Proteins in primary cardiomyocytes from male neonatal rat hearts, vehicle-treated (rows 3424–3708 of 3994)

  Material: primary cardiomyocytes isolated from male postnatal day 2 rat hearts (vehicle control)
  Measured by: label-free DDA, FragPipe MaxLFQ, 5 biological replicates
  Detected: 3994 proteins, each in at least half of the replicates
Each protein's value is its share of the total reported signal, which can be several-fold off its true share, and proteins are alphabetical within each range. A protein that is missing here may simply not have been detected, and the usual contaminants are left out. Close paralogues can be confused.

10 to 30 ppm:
  Aasdhppt, L-aminoadipate-semialdehyde dehydrogenase-phosphopantetheinyl transferase
  Abcb6, ATP-binding cassette sub-family B member 6
  Abhd16a, Phosphatidylserine lipase ABHD16A
  Abi2, RCG22366, isoform CRA_b
  Ado, RCG60860
  Adpgk, ADP-dependent glucokinase
  Adprtl1, Poly [ADP-ribose] polymerase
  Afap1, Actin filament-associated protein 1
  Aftph, Aftiphilin clathrin-binding box domain-containing protein
  Agpat3, 1-acylglycerol-3-phosphate O-acyltransferase 3 (Predicted), isoform CRA_b
  Agpat5, 1-acylglycerol-3-phosphate O-acyltransferase 5 (Lysophosphatidic acid acyltransferase, epsilon) (Predicted)
  Ajuba, Ajuba homolog (Xenopus laevis)
  Amdhd2, N-acetylglucosamine-6-phosphate deacetylase
  Ap1s1, AP complex subunit sigma
  Ap3m1, Adaptor-related protein complex 3, mu 1 subunit, isoform CRA_b
  Arl2, ADP-ribosylation factor-like protein 2
  Arln, RCG28701, isoform CRA_a
  Asap2, Development and differentiation enhancing factor 2 (Predicted)
  Asf1a, ASF1 anti-silencing function 1 homolog A (S. cerevisiae) (Predicted), isoform CRA_a
  Asmtl, Acetylserotonin O-methyltransferase-like (Predicted), isoform CRA_a
  Asrgl1, Isoaspartyl peptidase/L-asparaginase
  Ate1, Arginyl-tRNA--protein transferase 1
  Atp2c1, Calcium-transporting ATPase
  Bloc1s2, RCG57614, isoform CRA_a
  C8h11orf52, RCG58347, isoform CRA_b
  Car2, Carbonic anhydrase
  Casc3, Protein CASC3
  Casp7, Caspase 7, isoform CRA_c
  Cbr3, Carbonyl reductase [NADPH] 3
  Cdkn2aip, Similar to RIKEN cDNA 4921511I16, isoform CRA_c
  Celf2, CUG triplet repeat, RNA binding protein 2, isoform CRA_a
  Cert1, Ceramide transfer protein
  Cetn2, Centrin 2, isoform CRA_a
  Champ1, Chromosome alignment-maintaining phosphoprotein 1
  Chkb, Ethanolamine kinase
  Clec14a, C-type lectin domain family 14 member A
  Clptm1l, Lipid scramblase CLPTM1L
  Cog3, Conserved oligomeric Golgi complex subunit 3
  Copz2, Coatomer subunit zeta
  Cox19, Cytochrome c oxidase assembly protein COX19
  Cpne1, Copine-1
  Csf1, Macrophage colony-stimulating factor 1
  Cul4a, Cullin-4A
  Cul4b, Cullin-4B
  Cxcl3, C-X-C motif chemokine
  Daam1, Dishevelled associated activator of morphogenesis 1 (Predicted)
  Dapk3, non-specific serine/threonine protein kinase
  Dcaf7, DDB1- and CUL4-associated factor 7
  Ddx18, ATP-dependent RNA helicase
  Dennd10, Similar to RIKEN cDNA 1810055E12 (Predicted), isoform CRA_a
  Derl1, Derlin
  Dhrs7, RCG62350
  Dhrs7b, Dehydrogenase/reductase SDR family member 7B
  Dmap1, DNA methyltransferase 1-associated protein 1
  Dnajc11, DnaJ homolog subfamily C member 11
  Dtnbp1, Distrobrevin binding protein 1, isoform CRA_a
  Dus3l, tRNA-dihydrouridine(47) synthase
  Ehbp1_predicted, EH domain binding protein 1 (Predicted)
  Eif4enif1, RCG35971, isoform CRA_a
  Elp2, Elongator complex protein 2
  Epha2, Ephrin type-A receptor 2
  Exoc4, Exocyst complex component Sec8
  F3, Tissue factor
  Fam169a, Hypothetical LOC310013
  Fam76b, Protein FAM76B
  Farp1, FERM, ARHGEF and pleckstrin domain-containing protein 1
  Fbln2, Fibulin-2
  Fcho2_predicted, F-BAR domain only protein 2
  Fmr1, Fragile X messenger ribonucleoprotein 1
  G4, RCG38355
  Gale, UDP-glucose 4-epimerase
  Galns, N-acetylgalactosamine-6-sulfatase
  Gde1, Glycerophosphodiester phosphodiesterase 1
  Golga1, Golgin subfamily A member 1
  Gpr107, Protein GPR107
  Grn, Progranulin
  Hhatl, Gup1, glycerol uptake/transporter homolog (Yeast) (Predicted)
  Hnrnpul1, Heterogeneous nuclear ribonucleoprotein U-like 1 (Predicted)
  Hsd17b8, (3R)-3-hydroxyacyl-CoA dehydrogenase
  Hspa14, Heat shock 70 kDa protein 14
  Ifi35, Interferon-induced protein 35
  Igf1r, Insulin-like growth factor 1 receptor
  Il1rn, Interleukin-1
  Inppl1, phosphatidylinositol-3,4,5-trisphosphate 5-phosphatase
  Isoc2b, Similar to RIKEN cDNA 0610042E07, isoform CRA_b
  Itsn2, Similar to Intersectin-2 (SH3 domain-containing protein 1B) (SH3P18) (SH3P18-like WASP-associated protein), isoform CRA_a
  Jagn1, Protein jagunal homolog 1
  Jam3, Junctional adhesion molecule C
  Jmjd6, Bifunctional arginine demethylase and lysyl-hydroxylase JMJD6
  Jmjd8, JmjC domain-containing protein 8
  Kif13a, Kinesin family member 13A (Predicted)
  Krt7, Keratin, type II cytoskeletal 7
  Kyat1, Kynurenine--oxoglutarate transaminase 1
  Lage3, L antigen family member 3
  Lbr, Delta(14)-sterol reductase LBR
  Limd2, LIM domain containing 2, isoform CRA_b
  LOC304551, Similar to Myosin-18B (Myosin XVIIIb)
  LOC312777, Transcription factor ETV6
  LOC499474, Similar to osteopetrosis associated transmembrane protein 1, isoform CRA_a
  LOC500726, Similar to KARP-1 binding protein 1
  Lrrc20, Similar to Leucine rich repeat containing 20 (Predicted)
  Lrrc8a, Volume-regulated anion channel subunit LRRC8A
  Lsp1, Lymphocyte specific 1, isoform CRA_b
  Lsr, Lipolysis stimulated lipoprotein receptor, isoform CRA_c
  Ltbp1, Latent-transforming growth factor beta-binding protein 1
  Lyrm9, LYR motif-containing protein 9
  Lztfl1, Leucine zipper transcription factor-like protein 1
  Mapk9, Stress-activated protein kinase JNK
  Marchf5, E3 ubiquitin-protein ligase MARCHF5
  Me3_predicted, Malic enzyme 3, NADP(+)-dependent, mitochondrial (Predicted), isoform CRA_a
  Mettl15, 12S rRNA N(4)-cytidine methyltransferase METTL15
  Mgmt, Methylated-DNA--protein-cysteine methyltransferase
  Mien1, Migration and invasion enhancer 1
  Mipep, Mitochondrial intermediate peptidase, isoform CRA_a
  Mon2, RCG59435, isoform CRA_b
  Mpdu1, Mannose-P-dolichol utilization defect 1 protein
  Mrc2, C-type mannose receptor 2
  Mrpl34, Large ribosomal subunit protein bL34m
  Mrps11, Small ribosomal subunit protein uS11m
  Mrps2, Small ribosomal subunit protein uS2m
  Mthfs, 5-formyltetrahydrofolate cyclo-ligase
  Mtpap, PAP associated domain containing 1 (Predicted)
  Mvb12a, Multivesicular body subunit 12A
  Naa30, N-alpha-acetyltransferase 30
  Ncbp1, Nuclear cap-binding protein subunit 1
  Nfyb, Nuclear transcription factor Y subunit beta
  Nln, Neurolysin, mitochondrial
  Nlrx1, NLR family member X1
  Notch2, Neurogenic locus notch homolog protein 2
  Nr2c2ap, Nuclear receptor 2C2-associated protein
  Nr3c1, Glucocorticoid receptor
  Nudt11, RCG48717, isoform CRA_b
  Nudt16, U8 snoRNA-decapping enzyme
  Nup88, Nucleoporin 88, isoform CRA_a
  Ogfod3, 2-oxoglutarate and iron-dependent oxygenase domain-containing protein 3
  Oxsm, 3-oxoacyl-[acyl-carrier-protein] synthase, mitochondrial
  Pals1, Protein PALS1
  Pcolce, Procollagen C-endopeptidase enhancer protein, isoform CRA_a
  Pdcl, RCG37733, isoform CRA_a
  Pde12, 2',5'-phosphodiesterase 12
  Pde4d, Phosphodiesterase
  Pdzd11, PDZ domain-containing protein 11
  Pfas, Phosphoribosylformylglycinamidine synthase
  Phospho1, Phosphoethanolamine/phosphocholine phosphatase
  Pip4k2c, Phosphatidylinositol 5-phosphate 4-kinase type-2 gamma
  Pja2, RING-type E3 ubiquitin transferase
  Pkn2, protein kinase C
  Plcd1, Phosphoinositide phospholipase C
  Plcd3_predicted, Phosphoinositide phospholipase C
  Ppil4, Peptidyl-prolyl cis-trans isomerase
  Ppm1f, Protein phosphatase 1F
  Ppox, Protoporphyrinogen oxidase
  Ppp2r1b, Protein phosphatase 2 (Formerly 2A), regulatory subunit A (PR 65), beta isoform
  Ppp4r1, Serine/threonine-protein phosphatase 4 regulatory subunit 1
  Prpf3, U4/U6 small nuclear ribonucleoprotein Prp3
  Pum2, Pumilio 2 (Drosophila)
  Rab27b, small monomeric GTPase
  Rabl6, Rab-like protein 6
  Rbbp6, E3 ubiquitin-protein ligase RBBP6
  Rbm5, RNA-binding protein 5
  rCG_20893, RCG20893, isoform CRA_b
  rCG_21371, RCG21371
  rCG_22046, E3 SUMO-protein ligase RanBP2
  rCG_26335, RCG26335
  rCG_31897, Protein KRI1 homolog
  rCG_32171, Phospholipid-transporting ATPase
  rCG_32280, Dolichol-phosphate mannosyltransferase subunit 1
  rCG_37273, RCG37273, isoform CRA_d
  rCG_39258, RCG39258, isoform CRA_a
  rCG_44304, Alpha-ketoglutarate-dependent dioxygenase FTO
  rCG_45505, Ribosome-recycling factor, mitochondrial
  rCG_46902, Nucleoporin SEH1
  rCG_48104, Endoplasmic reticulum metallopeptidase 1
  rCG_49771, RCG49771
  rCG_50742, RCG50742
  rCG_51904, RCG51904, isoform CRA_b
  rCG_52946, Poly [ADP-ribose] polymerase
  rCG_53812, RCG53812, isoform CRA_b
  rCG_55757, RCG55757, isoform CRA_b
  rCG_58022, RCG58022, isoform CRA_e
  rCG_58028, RCG58028
  rCG_58421, RCG58421
  rCG_59198, RCG59198
  rCG_61232, RCG61232
  rCG_65864, RCG65864
  Rela, RELA
  Reps1_predicted, RalBP1 associated Eps domain containing protein (Predicted)
  RGD1566016_predicted, Similar to KIAA0456 protein (Predicted)
  Rhob, Ras homolog gene family, member B
  Ripor1, Rho family-interacting cell polarization regulator 1
  Ripx, Rap2 interacting protein x, isoform CRA_d
  Rp2h_predicted, Protein XRP2
  Rpia, Ribose-5-phosphate isomerase
  Rpp25, Ribonuclease P protein subunit p25
  Rrp15, RRP15-like protein
  Rrs1, Ribosome biogenesis regulatory protein
  Sec61a2_predicted, Sec61, alpha subunit 2 (S. cerevisiae) (Predicted)
  Serhl2, Similar to serine hydolase like protein, isoforms Serhl-2 (Predicted)
  Sgce, Sarcoglycan, epsilon, isoform CRA_b
  Sidt2, RCG58162, isoform CRA_c
  Skic2, Superkiller complex protein 2
  Slc16a3, Solute carrier family 16 (Monocarboxylic acid transporters), member 3, isoform CRA_a
  Slc1a3, Amino acid transporter
  Slc30a9, Proton-coupled zinc antiporter SLC30A9, mitochondrial
  Slc4a2, Anion exchange protein
  Smim8, Small integral membrane protein 8
  Sord, Sorbitol dehydrogenase
  Specc1l, Cytospin-A
  Spg7, Spastic paraplegia 7 homolog (Human)
  Spryd7, SPRY domain-containing protein 7
  Ssna1, Sjogren's syndrome nuclear autoantigen 1 (Predicted), isoform CRA_a
  Stard5, StAR-related lipid transfer protein 5
  Stk38l, non-specific serine/threonine protein kinase
  Stk39, non-specific serine/threonine protein kinase
  Stx18, Syntaxin-18
  Sun1, Unc-84 homolog A (C. elegans), isoform CRA_a
  Swi5, DNA repair protein SWI5 homolog
  Tanc1, Protein TANC2
  Tbc1d9b, TBC1 domain family member 9B
  Tcp11l1, Similar to RIKEN cDNA C130096D04 gene (Predicted)
  Thoc3, THO complex subunit 3
  Tmem199, Transmembrane protein 199
  Tmem51, Similar to BC003277 protein (Predicted), isoform CRA_a
  Tmem9, Transmembrane protein 9 (Predicted), isoform CRA_a
  Tnfsf18, Tumor necrosis factor ligand superfamily member 18
  Tppp3, Tubulin polymerization-promoting protein family member 3
  Trak1, Similar to 106 kDa O-GlcNAc transferase-interacting protein (Predicted), isoform CRA_a
  Trmt1, tRNA (guanine(26)-N(2))-dimethyltransferase
  Trmt5, tRNA (guanine(37)-N1)-methyltransferase
  Tsen15, tRNA-splicing endonuclease subunit SEN15
  Tssc4, U5 small nuclear ribonucleoprotein TSSC4
  Tstd3, Similar to CG12279-PA
  Ttc38, Tetratricopeptide repeat protein 38
  Ube2c, Ubiquitin-conjugating enzyme E2 C
  Ubxn6, UBX domain-containing protein 6
  Ugt1a2, UDP-glucuronosyltransferase
  Usf2, Upstream stimulatory factor 2
  Utp14a, RCG53178
  Vasn, Vasorin
  Vma21, Similar to 2610030H06Rik protein (Predicted), isoform CRA_b
  Vps16, Vacuolar protein sorting-associated protein 16 homolog
  Vwa1, von Willebrand factor A domain-containing protein 1
  Wdr77, Methylosome protein WDR77
  Wipf1, WAS/WASL-interacting protein family member 1
  Wls, RCG28585, isoform CRA_a
  Xpnpep3, Xaa-Pro aminopeptidase 3
  Yipf3, Protein YIPF3
  Za20d3, AN1-type zinc finger protein 6
  Zfml_predicted, Zinc finger, matrin-like (Predicted), isoform CRA_a
  Zfp24, Zinc finger protein 24
  Zgpat, Zinc finger CCCH-type with G patch domain-containing protein

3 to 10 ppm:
  Antkmt, Adenine nucleotide translocase lysine methyltransferase
  Cdr2l, Similar to paraneoplastic antigen (Predicted)
  Cds2, Phosphatidate cytidylyltransferase
  Dnajb5, DnaJ (Hsp40) homolog, subfamily B, member 5 (Predicted)
  Dnajc13, DnaJ (Hsp40) homolog, subfamily C, member 13 (Predicted)
  Galnt1, Polypeptide N-acetylgalactosaminyltransferase
  Gca, Grancalcin (Predicted)
  Gfm2, Ribosome-releasing factor 2, mitochondrial
  Gga3_predicted, Golgi associated, gamma adaptin ear containing, ARF binding protein 3 (Predicted)
  Gpd1l3, Glycerol-3-phosphate dehydrogenase
  Irf2bp1, Interferon regulatory factor 2 binding protein 1 (Predicted)
  Khdc4, KH homology domain-containing protein 4
  Kyat3, Kynurenine--oxoglutarate transaminase 3
  Manba, Beta-mannosidase
  Map2k4, mitogen-activated protein kinase kinase
  Mkrn2, E3 ubiquitin-protein ligase makorin-2
  Mtarc2, Mitochondrial amidoxime reducing component 2
  Pacc1, Proton-activated chloride channel
  Ptges3l, RCG33395, isoform CRA_b
  rCG_25178, RCG25178, isoform CRA_f
  rCG_27695, Serine/threonine-protein kinase VRK1
  rCG_45114, HECT-type E3 ubiquitin transferase
  RGD1307254, GPALPP motifs-containing protein 1
  Sars2, Serine--tRNA ligase, mitochondrial
  Selenbp1, Methanethiol oxidase
  Sptlc1, Serine palmitoyltransferase 1
  Syngr1, Synaptogyrin
  Tango2, Similar to Ser/Thr-rich protein T10 in DGCR region (Predicted), isoform CRA_c
  Tbc1d4, TBC1 domain family member 4
  Them4, Acyl-coenzyme A thioesterase THEM4
  Trappc5, Trafficking protein particle complex subunit 5
  Trim16_predicted, Tripartite motif protein 16 (Predicted)
  Utp3, RCG60502
  Wfs1, Wolframin